## Sus scrofa CBX3 – Uncharacterized protein

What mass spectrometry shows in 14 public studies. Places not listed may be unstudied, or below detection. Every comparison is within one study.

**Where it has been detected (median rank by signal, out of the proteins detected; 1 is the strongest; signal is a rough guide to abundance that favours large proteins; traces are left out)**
granulosa cells [no. 200 of 4300 (1 study)]
endometrium [no. 440 of 5100 (1 study)]
peripheral blood mononuclear cells [no. 360 of 2800 (1 study)]
airway leukocytes [no. 400 of 2400 (1 study)]
lung [no. 540 of 2400 (1 study)]
lung lower lobe [no. 790 of 3200 (1 study)]
IPEC-J2 cells (Sus scrofa with Salmonella enterica) [no. 660 of 2100 (1 study)]
lung upper lobe [no. 840 of 2900 (1 study)]
pancreatic ductal organoids [no. 1700 of 8300 (1 study)]
lung [no. 1400 of 4600 (1 study)]
IPEC-J2 cells [no. 980 of 2000 (1 study)]
glomerulus [no. 810 of 1400 (1 study)]
liver [no. 1900 of 5600 (1 study)]
stomach pylorus [no. 1700 of 3000 (1 study)]
stomach fundus [no. 1600 of 2400 (1 study)]
proximal colon [no. 1900 of 3500 (1 study)]
longissimus dorsi muscle [no. 2400 of 5100 (1 study)]
pancreas [no. 2800 of 6900 (1 study)]
kidney [no. 2100 of 3300 (1 study)]
jejunum [no. 2200 of 3500 (1 study)]
duodenum [no. 2400 of 3500 (1 study)]

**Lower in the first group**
longissimus dorsi muscle of large-body Lijiang pigs | 6 months vs 0 months old, large-body Lijiang pigs | 2.2× (n=3)
longissimus dorsi muscle of small-body Lijiang pigs | 6 months vs 0 months old, small-body Lijiang pigs | 1.6× (n=3)